MSMEG_6748 (ATPase component of ABC transporters with duplicated ATPase domains), Mycolicibacterium smegmatis

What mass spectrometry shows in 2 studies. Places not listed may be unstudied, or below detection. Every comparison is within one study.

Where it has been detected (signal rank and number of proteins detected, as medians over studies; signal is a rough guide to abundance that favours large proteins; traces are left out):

- cultured cells	#2600 of 3700 (2 studies, 2500 to 2600)

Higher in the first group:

- Mycolicibacterium smegmatis wild-type cells grown to mid-log phase in 7H9 medium | riboflavin supplementation vs none | 1.6x (n=3)

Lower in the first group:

- Mycolicibacterium smegmatis MC2 155 cultures grown in 7H9 medium | heat shock 45 °C for 3 h vs 37 °C, wild type | 6.4x (n=3)